Title: Small intestinal crypt proteome of 26-month-old versus young male mice

Crypts were isolated from the small intestine of young male mice and of male mice aged 26 months, near the end of the normal mouse lifespan. Crypts contain the intestinal stem cells, their dividing progeny and Paneth cells. Aging of the epithelium is linked to poorer nutrient absorption and weaker barrier function.

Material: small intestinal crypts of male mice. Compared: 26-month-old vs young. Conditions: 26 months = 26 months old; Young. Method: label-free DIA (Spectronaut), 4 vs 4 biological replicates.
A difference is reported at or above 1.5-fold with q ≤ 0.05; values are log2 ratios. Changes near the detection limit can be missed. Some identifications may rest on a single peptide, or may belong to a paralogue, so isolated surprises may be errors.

Of 5413 proteins tested, 1 was higher and 6 lower in “26 months” than in “Young”.

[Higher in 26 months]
{"Gene": "Apoa2", "Log2 fold change": "+4.4", "q": 0.03}

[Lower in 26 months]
{"Symbol": "Trps1", "Log2 fold change": -1.6, "q": 0.003}
{"Symbol": "Fth1", "Log2 fold change": -1.1, "q": 0.03}
{"Symbol": "Alyref", "Log2 fold change": -1.0, "q": 0.05}

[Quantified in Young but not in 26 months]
{"Gene": "Kin", "Replicates detected": "4/4"}
{"Gene": "Dram2", "Replicates detected": "4/4"}
{"Gene": "Ing4/Ing5", "Replicates detected": "4/4"}

Overall the crypt proteome changes little with age. The outstanding rise is apolipoprotein A-II, a liver-made plasma protein that forms amyloid deposits in the intestine of aged mice; the rise may reflect such deposits or more plasma in the old tissue. Ferritin heavy chain is lower in the old crypts.